== RPF2 – Ribosome production factor 2 homolog, Homo sapiens [Q9H7B2] (entries 1 to 253 of 760) ==

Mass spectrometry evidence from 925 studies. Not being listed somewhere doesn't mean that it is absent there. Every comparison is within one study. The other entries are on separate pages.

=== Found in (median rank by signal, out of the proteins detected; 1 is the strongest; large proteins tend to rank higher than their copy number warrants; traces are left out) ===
- OV231 cells; #230 of 7200 (1 study)
- PEO1 cells; #260 of 6300 (1 study)
- TIG-3 cells; #570 of 6700 (1 study)
- NCI-H660 cells; #710 of 9500 (1 study)
- SK-MEL-147 cells; #680 of 8000 (1 study)
- N/TERT-1 keratinocytes; #660 of 6900 (1 study)
- BLM cells; #740 of 7700 (1 study)
- OV81.2 cells; #760 of 7200 (1 study)
- Flp-In T-REx 293 cells; #860 of 8300 (1 study)
- SK-N-BE(2)-C cells; #670 of 4700 (1 study)
- cultured cancer cells; #950 of 8300 (1 study)
- NCI-H929 cells; #980 of 8500 (1 study)
- patient-derived tumoroids; #870 of 6600 (1 study)
- PSN1 cells; #1000 of 8900 (1 study)
- SEM cells; #960 of 8100 (1 study)
- colon cancer cells; #840 of 6100 (1 study)
- iPSC-derived endothelial cells; #900 of 6700 (1 study)
- HMy2.C1R cells; #970 of 7700 (1 study)
- HEK293T cells (Homo sapiens with Severe acute respiratory syndrome coronavirus 2); #820 of 5200 (1 study)
- KYSE-270 cells; #1000 of 8300 (1 study)
- KCNR cells; #1100 of 8700 (1 study)
- giant cell tumor of bone cells; #1000 of 7000 (1 study)
- RCC4 cells; #980 of 6300 (1 study)
- HT-1080 cells; #880 of 5000 (5 studies, 730 to 1500)
- A375R cells; #950 of 5600 (1 study)
- OVCAR-3 cells; #1200 of 8700 (2 studies, 290 to 2100)
- induced pluripotent stem cells; #1100 of 7300 (17 studies, middle half 1100 to 1600)
- MEG-01 cells; #1200 of 7300 (2 studies, 920 to 1400)
- EGI-1 cells; #1000 of 5800 (1 study)
- trophectoderm-like cells; #1300 of 8600 (1 study)
- limbal epithelial stem cells; #890 of 4100 (1 study)
- RD cells; #1200 of 7700 (2 studies, 1000 to 1500)
- BE(2)-C cells; #1100 of 5400 (2 studies, 810 to 1300)
- A549 cells (Homo sapiens with Human adenovirus C serotype 5); #1100 of 5600 (1 study)
- SK-N-BE(2) cells (Homo sapiens with Human alphaherpesvirus 3); #1100 of 5600 (1 study)
- pluripotent stem cells; #1100 of 5600 (1 study)
- ACH-3P cells; #760 of 2600 (1 study)
- iPSC-derived cardiac cells; #1200 of 6800 (1 study)
- KM12 cells; #1100 of 5500 (2 studies, 530 to 1700)
- low-grade serous ovarian cancer cells; #880 of 3400 (1 study)
- iPSC-derived cardiomyocyte differentiation culture; #1000 of 4400 (1 study)
- U-87 MG cells; #1300 of 7400 (3 studies, 640 to 2100)
- ChiPS4 cells; #960 of 3900 (1 study)
- 293T cells (Homo sapiens with Severe acute respiratory syndrome coronavirus 2); #1400 of 7600 (1 study)
- A431 cells; #1400 of 7900 (3 studies, 750 to 2600)
- SU.86.86 cells; #1400 of 7900 (1 study)
- THP-1 cells (Homo sapiens with Semliki Forest virus); #1100 of 4900 (1 study)
- pancreatic cancer cells; #1200 of 6300 (3 studies, 950 to 1500)
- SCaBER cells; #1200 of 5400 (1 study)
- H1688 cells; #760 of 2200 (1 study)
- QBI-293 cells; #1400 of 7000 (1 study)
- hESC-derived organoids; #1400 of 7200 (1 study)
- RC-K8 cells; #1500 of 7800 (1 study)
- H441 cells; #1500 of 7600 (3 studies, 930 to 3400)
- T-REx-293 cells; #1400 of 7100 (2 studies, 980 to 1800)
- RD cells (Homo sapiens with Enterovirus A71); #860 of 2600 (1 study)
- RKO cells; #1200 of 5200 (9 studies, middle half 960 to 1700)
- proximal tubular epithelial cells; #1300 of 6400 (1 study)
- 293T cells; #1200 of 5400 (2 studies, 1100 to 1400)
- HAP1 cells; #1400 of 7000 (12 studies, middle half 1200 to 1900)
- prostate cancer organoids; #1400 of 7100 (1 study)
- AC16 cells (Homo sapiens with Severe acute respiratory syndrome coronavirus 2); #1100 of 4400 (1 study)
- MAST109 cells; #1600 of 8700 (1 study)
- MelJuSo cells; #1200 of 5000 (2 studies, 1000 to 1400)
- SK-MEL-2 cells; #1400 of 6600 (1 study)
- H1792 cells; #950 of 2900 (1 study)
- embryonic stem cells; #1500 of 7100 (6 studies, 860 to 2400)
- embryoid bodies; #1500 of 7200 (1 study)
- SW1463 cells; #1600 of 8600 (1 study)
- Huh7 cells; #1500 of 7200 (11 studies, middle half 1200 to 1800)
- LUHMES cells; #1200 of 4700 (2 studies, 860 to 1600)
- glioma stem cells; #1500 of 7000 (3 studies, 1400 to 1800)
- A375 cells; #1400 of 6000 (13 studies, middle half 1000 to 2200)
- Ewing sarcoma xenograft tumors (Homo sapiens with Mus musculus); #1300 of 5600 (1 study)
- SK-MEL-28 cells; #1500 of 7000 (2 studies, 1100 to 1900)
- HEK293T cells (Homo sapiens with Human immunodeficiency virus 1); #540 of 880 (1 study)
- PLB-985 cells; #1400 of 5900 (1 study)
- A549 cells (Homo sapiens with Influenza A virus); #1500 of 7100 (4 studies, 1000 to 1700)
- NCI-H1975 cells; #1400 of 5500 (2 studies, 1000 to 1700)
- imBMEP-A cells; #1100 of 3500 (1 study)
- LS180 cells; #1900 of 11000 (1 study)
- K562 cells; #1500 of 6200 (19 studies, middle half 1400 to 2100)
- BT-20 cells; #1700 of 8100 (1 study)
- JSQ-3 cells; #1100 of 3300 (1 study)
- osteosarcoma cells; #1600 of 7100 (1 study)
- IMR-90 cells; #1600 of 7500 (1 study)
- HCT116 cells; #1400 of 5400 (32 studies, middle half 1200 to 1800)
- HT-29 cells; #1600 of 7100 (6 studies, 640 to 2100)
- MDA-MB-435 cells; #860 of 2000 (1 study)
- A549-ACE2 cells (Homo sapiens with Severe acute respiratory syndrome coronavirus 2); #1400 of 5700 (3 studies, 1400 to 1700)
- OCI-Ly1 cells; #1700 of 7900 (1 study)
- LNCaP cells; #1400 of 5000 (8 studies, middle half 470 to 1800)
- HPNE cells; #1400 of 4900 (1 study)
- HEK293T cells; #1400 of 5600 (38 studies, middle half 1100 to 1900)
- colorectal cancer organoids; #1500 of 6300 (2 studies, 1200 to 1900)
- BPH1 cells; #770 of 1600 (1 study)
- SH-SY5Y cells; #1700 of 7500 (12 studies, middle half 1600 to 2000)
- A549-ACE2 cells; #1500 of 5700 (3 studies, 1400 to 1900)
- NLF cells; #1200 of 3600 (1 study)
- 1321N1 cells; #2000 of 11000 (1 study)
- MD55A3 cells; #1700 of 7700 (1 study)
- H460 cells; #1400 of 4800 (2 studies, 1300 to 1500)
- NCH82 cells; #1000 of 2600 (1 study)
- HepG2 cells; #1600 of 6700 (17 studies, middle half 1500 to 1800)
- NCI-H1568 cells; #1700 of 7200 (1 study)
- HL-60 cells; #1500 of 5400 (5 studies, 940 to 2200)
- RH36 cells; #1300 of 4300 (1 study)
- NALM-6 cells; #1800 of 8100 (1 study)
- A673 cells; #1600 of 5900 (2 studies, 1300 to 1800)
- SW1990 cells; #1700 of 7000 (1 study)
- 1BR3-hTERT cells; #1800 of 7400 (1 study)
- Huh7 cells (Homo sapiens with Severe acute respiratory syndrome coronavirus 2); #1600 of 5900 (2 studies, 1100 to 2000)
- MOLM-13 cells; #1400 of 4800 (4 studies, 1300 to 1900)
- T-ALL cells; #1800 of 7500 (1 study)
- LGG275 astrocytoma cells; #1500 of 5300 (1 study)
- JJN-3 cells; #1900 of 8400 (1 study)
- bone marrow mesenchymal stem cells; #1500 of 5500 (2 studies, 1300 to 1700)
- Huh7 cells (Homo sapiens with MERS coronavirus); #1700 of 6900 (1 study)
- Panc-1 cells; #1600 of 6200 (6 studies, 530 to 2700)
- OCI-AML2 cells; #1500 of 5200 (2 studies, 1100 to 1900)
- SQ20B cells; #1200 of 3200 (1 study)
- SK-N-SH cells (Homo sapiens with Severe acute respiratory syndrome coronavirus 2); #1400 of 4600 (1 study)
- CuFi-5 cells; #1300 of 3700 (1 study)
- SKOV3-IP1 cells; #1700 of 6300 (1 study)
- LP-1 cells; #1900 of 8100 (1 study)
- Flp-In 293 cells; #1800 of 7700 (1 study)
- A549 cells; #1700 of 6300 (24 studies, middle half 1500 to 2400)
- GAMG cells; #1800 of 7000 (2 studies, 1700 to 1800)
- Ramos cells; #1400 of 4500 (5 studies, 900 to 2400)
- UM-UC-3 cells; #1400 of 4100 (2 studies, 1100 to 1600)
- Huh7 cells (Homo sapiens with SARS coronavirus); #1700 of 6500 (1 study)
- Calu-3 cells; #1800 of 7400 (2 studies, 1600 to 2100)
- 143B cells; #1400 of 4500 (1 study)
- HaCaT cells; #1300 of 3900 (7 studies, 780 to 3400)
- Mast97 cells; #2000 of 8700 (1 study)
- THP-1 macrophages; #1500 of 4800 (7 studies, 1200 to 3300)
- SK-HEP-1 cells; #1300 of 3600 (1 study)
- SW620 cells; #1800 of 6700 (4 studies, 1500 to 2700)
- HUVEC-CS cells; #1700 of 5900 (1 study)
- gastric cancer cell lines; #1900 of 7500 (1 study)
- NCI-H2030 cells; #1600 of 5600 (2 studies, 1500 to 1700)
- iPSC-derived cardiomyocytes; #1700 of 6200 (5 studies, 1600 to 2900)
- HD-MB03 cells; #1400 of 4300 (2 studies, 1000 to 1900)
- U937 cells; #1700 of 5800 (5 studies, 1500 to 2200)
- D283 Med cells; #2200 of 9600 (1 study)
- stem cell-derived cerebral organoids; #1700 of 5600 (1 study)
- CHLA-266 cells; #1200 of 2700 (1 study)
- HFF-1 cells (Homo sapiens with Monkeypox virus); #1200 of 3000 (1 study)
- OMM2.3 cells; #1300 of 3300 (1 study)
- cultured adipocytes; #1700 of 6000 (1 study)
- SCC13 cells; #1500 of 4400 (1 study)
- DAOY cells; #1700 of 5900 (2 studies, 1200 to 2300)
- glioblastoma stem cells; #1200 of 2900 (2 studies, 1000 to 1400)
- HepAD38 cells; #1500 of 4400 (1 study)
- neural progenitor cells; #1800 of 6500 (4 studies, 1300 to 3500)
- tumor pericytes; #1700 of 5600 (1 study)
- iPSC-derived astrocytes (Homo sapiens with JC polyomavirus); #2000 of 7600 (1 study)
- 22Rv1 cells; #1600 of 5100 (8 studies, middle half 1200 to 1900)
- KG-1 cells; #1800 of 6000 (1 study)
- valve interstitial cells; #2000 of 7600 (1 study)
- HEK293 cells; #1900 of 6500 (36 studies, middle half 1500 to 2300)
- OKF6/TERT1 cells; #1500 of 4100 (1 study)
- H1299 cells; #2000 of 7300 (3 studies, 1900 to 4800)
- THP-1 cells; #1600 of 5000 (16 studies, middle half 1200 to 2200)
- SKM-1 cells; #1800 of 6000 (1 study)
- cancer cell lines; #2000 of 6900 (2 studies, 1500 to 2400)
- ovarian clear cell carcinoma cells; #1800 of 6100 (1 study)
- H9 embryonic stem cells; #1600 of 4600 (1 study)
- T24 cells; #1800 of 5700 (3 studies, 1500 to 2000)
- HUVEC; #1900 of 6500 (5 studies, 1100 to 3000)
- HMC3 cells; #2200 of 8100 (2 studies, 2100 to 2200)
- MIA PaCa-2 cells; #1900 of 6100 (9 studies, middle half 950 to 2000)
- SW480 cells; #2000 of 6700 (8 studies, middle half 1500 to 2500)
- Calu-3 cells (Homo sapiens with Severe acute respiratory syndrome coronavirus 2); #2100 of 7400 (4 studies, 1800 to 2200)
- Huh7 xenograft tumor (Homo sapiens with Mus musculus); #1600 of 4400 (1 study)
- ME-1 cells; #1800 of 5800 (1 study)
- A549-ACE2 cells (Homo sapiens with Severe acute respiratory syndrome-related coronavirus); #1800 of 5700 (1 study)
- LNCaP AI cells; #2000 of 6700 (1 study)
- SW480 and SW620 cells; #1500 of 3700 (1 study)
- Kasumi-1 cells; #1800 of 5200 (2 studies, 1500 to 2000)
- TT cells; #2200 of 8100 (1 study)
- hTERT RPE-1 cells; #2100 of 7100 (3 studies, 1800 to 2100)
- RS4;11 cells; #1900 of 5800 (1 study)
- exocrine pancreas; #1900 of 5800 (2 studies, 1700 to 2100)
- K029A cells; #2000 of 6600 (1 study)
- pericytes; #2000 of 6500 (1 study)
- OCI cells; #1300 of 2900 (1 study)
- KM12L4a cells; #1900 of 5600 (1 study)
- PC-3 cells; #2000 of 6600 (8 studies, middle half 1800 to 2800)
- myospheres; #1300 of 2500 (1 study)
- MCF10A cells; #1700 of 4500 (10 studies, middle half 1400 to 1800)
- GP2d cells; #2000 of 6200 (1 study)
- SIG-M5 cells; #1900 of 5800 (1 study)
- U1 cells (Homo sapiens with Human immunodeficiency virus 1); #2000 of 6400 (1 study)
- OPM-2 cells; #2300 of 8100 (1 study)
- EOL-1 cells; #1900 of 5900 (1 study)
- luminal progenitor cells; #1900 of 5800 (1 study)
- iPSC-derived myoblasts; #1900 of 5700 (1 study)
- U2OS cells; #1800 of 5200 (18 studies, middle half 1600 to 3100)
- MDA-MB-468 cells; #2000 of 6200 (4 studies, 1800 to 2300)
- OE33 cells; #1700 of 4600 (2 studies, 1600 to 1900)
- SNU-423 cells; #2100 of 6600 (1 study)
- MO3.13 cells; #1300 of 2400 (2 studies, 1200 to 1400)
- AMO-1 cells; #1600 of 3900 (2 studies, 840 to 2400)
- LPS141 cells; #2100 of 6600 (1 study)
- iPS cells; #1600 of 3800 (4 studies, 990 to 1700)
- SD-1 cells; #2000 of 5700 (1 study)
- epidermal keratinocytes; #1500 of 3400 (2 studies, 820 to 2200)
- NBL-S cells; #1600 of 3900 (1 study)
- BT-549 cells; #2000 of 5900 (4 studies, 1200 to 3700)
- iPSC-derived cardioids; #1800 of 4600 (1 study)
- CD8+ CAR-T cells; #2100 of 6400 (1 study)
- SNU-C5 cells (Homo sapiens with Escherichia coli); #2500 of 9100 (1 study)
- HSMM-C3 cells; #1700 of 4100 (1 study)
- HEL92.1.7 cells; #2000 of 5800 (1 study)
- LNCaP-abl cells; #1100 of 1900 (1 study)
- urothelial tumor cells; #1600 of 3700 (1 study)
- T cells; #1800 of 4600 (4 studies, 1000 to 3000)
- HEK293 Flp-In cells; #2400 of 8400 (1 study)
- WM-266-4 cells; #1300 of 2500 (1 study)
- coronary artery endothelial cells; #1800 of 4800 (1 study)
- fibroblasts (Homo sapiens with Human betaherpesvirus 5); #2200 of 6900 (1 study)
- naive pluripotent stem cells; #1700 of 4300 (1 study)
- activated CD4+ T cells; #1600 of 3400 (1 study)
- CHP-212 cells; #1200 of 1900 (1 study)
- urothelial tumoroids; #1600 of 3800 (1 study)
- Merkel cell carcinoma xenograft tumor (Homo sapiens with Mus musculus); #2800 of 11000 (1 study)
- midbrain organoids; #2100 of 6300 (1 study)
- NB4 cells; #1900 of 4900 (2 studies, 1700 to 2000)
- A549 cells (Homo sapiens with Influenza B virus); #2000 of 5300 (1 study)
- UT-7 cells; #2100 of 5900 (1 study)
- KG-1a cells; #2100 of 6000 (1 study)
- JeKo-1 cells; #2000 of 5500 (1 study)
- neuroblastoma cells; #1700 of 3800 (1 study)
- HBEC3-KT cells; #1800 of 4600 (1 study)
- Hs 578T cells; #2000 of 5600 (2 studies, 1400 to 2700)
- ARPE-19 cells; #2500 of 8300 (1 study)
- prostate tumor orthograft (Homo sapiens with Mus musculus); #1500 of 3000 (1 study)
- DLD-1 cells; #1700 of 3800 (9 studies, middle half 1300 to 1700)
- osteoblasts; #2300 of 7100 (1 study)
- ES-2 cells; #1900 of 4800 (1 study)
- KM12SM cells; #2200 of 6700 (1 study)
- prostate cancer cells; #2500 of 8400 (2 studies, 1600 to 3400)
- CD34+ bone marrow cells; #1700 of 4100 (1 study)
- A549 cells (Homo sapiens with Severe acute respiratory syndrome coronavirus 2); #1700 of 4100 (4 studies, 1600 to 2300)
- A431/CCKBR cells; #1600 of 3500 (1 study)
- Caco-2 cells; #2300 of 6800 (3 studies, 1800 to 2300)
- dermal microvascular endothelial cells; #2200 of 6700 (2 studies, 2200 to 2300)
- MV4-11 cells; #2100 of 6000 (5 studies, 1100 to 2700)
- MCF-7 cells; #2200 of 6100 (22 studies, middle half 1700 to 2500)
- induced neurons; #2600 of 8700 (2 studies, 1200 to 4000)
- WM239A cells; #2300 of 7200 (1 study)
- Caki-1 cells; #1600 of 3400 (1 study)